rpsA – Small ribosomal subunit protein bS1, Staphylococcus aureus

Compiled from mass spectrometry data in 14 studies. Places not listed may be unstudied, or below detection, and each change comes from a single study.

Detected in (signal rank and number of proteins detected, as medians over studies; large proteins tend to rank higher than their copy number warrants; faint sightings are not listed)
cultured cells  #86 of 1300 (12 studies, middle half 32 to 140)

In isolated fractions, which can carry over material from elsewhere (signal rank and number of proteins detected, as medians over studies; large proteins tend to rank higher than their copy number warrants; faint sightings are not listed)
cultured cells, culture medium  #140 of 950 (2 studies, 87 to 190)
cultured cells, cell surface  #130 of 560 (1 study)

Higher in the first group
6 µM L15 (5 h) vs DMSO — Staphylococcus aureus USA300 Lac (JE2) cells — 1.7x (n=4)
6 h vs 3 h of growth — cells of Staphylococcus aureus USA300 LAC grown in TSB — 1.6x (n=4)
16 h vs 3 h of growth — cells of Staphylococcus aureus USA300 LAC grown in TSB — 1.9x (n=4)

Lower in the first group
growth in milk vs growth on BHI — Staphylococcus aureus JE2 (MRSA) cultures grown on agar — 1.5x (n=5)
growth in milk vs growth on bovine serum — Staphylococcus aureus JE2 (MRSA) cultures grown on agar — 1.9x (n=5)